== Rattus norvegicus Myotubularin-related protein 9 (Mtmr9) ==

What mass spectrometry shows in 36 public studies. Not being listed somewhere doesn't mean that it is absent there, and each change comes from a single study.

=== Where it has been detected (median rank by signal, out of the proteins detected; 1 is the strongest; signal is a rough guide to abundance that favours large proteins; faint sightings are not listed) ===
spermatids — rank 990 of 4200 (1 study)
spermatocytes — rank 1000 of 4300 (1 study)
medial prefrontal cortex — rank 1200 of 4500 (1 study)
testis — rank 1700 of 5600 (1 study)
nucleus accumbens — rank 1800 of 5900 (2 studies, 1800 to 1900)
cultured neuronal cells — rank 1900 of 6300 (1 study)
medial amygdala — rank 1800 of 4500 (1 study)
trigeminal ganglion — rank 1900 of 4800 (1 study)
neurointermediate lobe of pituitary — rank 2500 of 7400 (2 studies, 2200 to 2800)
oligodendrocyte precursor cells — rank 1700 of 3400 (1 study)
INS-1E cells — rank 3200 of 10000 (1 study)
lung — rank 2800 of 7600 (2 studies, 2600 to 3100)
PC12 cells — rank 2100 of 3900 (1 study)
brain — rank 2100 of 3900 (3 studies, 1900 to 3000)
Sertoli cells — rank 2300 of 4400 (1 study)
cortical neurons — rank 2400 of 4700 (1 study)
frontal cortex — rank 2700 of 5800 (2 studies, 1900 to 3500)
hippocampus — rank 2600 of 4800 (7 studies, 1500 to 3100)
heart left ventricle — rank 2200 of 3300 (1 study)
prostate — rank 2500 of 3900 (1 study)
kidney — rank 3200 of 6500 (2 studies, 2300 to 4200)
NR8383 cells — rank 3100 of 6000 (1 study)
kidney tubules — rank 3200 of 5900 (1 study)
spinal cord — rank 3400 of 6700 (2 studies, 2800 to 4100)
cerebellar white matter — rank 2900 of 4900 (1 study)
cerebellum molecular layer — rank 3200 of 5100 (1 study)
right ventricle — rank 3700 of 5300 (1 study)
primitive heart tube — rank 4300 of 7100 (1 study)
glomerulus — rank 4100 of 6200 (1 study)
heart — rank 4400 of 6700 (1 study)
heart primordium — rank 4600 of 7200 (1 study)

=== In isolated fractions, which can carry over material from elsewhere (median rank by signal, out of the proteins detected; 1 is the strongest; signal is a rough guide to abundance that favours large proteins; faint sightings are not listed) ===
brain, synaptic vesicles — rank 700 of 3200 (1 study)
INS-1E cells, cytoplasm — rank 1600 of 6800 (1 study)

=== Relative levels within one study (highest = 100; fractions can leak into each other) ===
testis 100, kidney 67, lung 50, skeletal muscle 32
fractions of INS-1E cells: cytoplasm 100, whole 35, nucleus 3, membranes 3

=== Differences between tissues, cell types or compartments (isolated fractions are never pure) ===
cytoplasm vs total lysate, in Rattus norvegicus INS-1E cells: 2.2x higher (n=3)
membrane fraction vs total lysate, in Rattus norvegicus INS-1E cells: 16x lower (n=3)
nucleus vs total lysate, in Rattus norvegicus INS-1E cells: 13x lower (n=3)
leg muscle vs kidney, in Rattus norvegicus: 1.8x lower (n=4)
testis vs kidney, in Rattus norvegicus: 1.5x higher (n=4)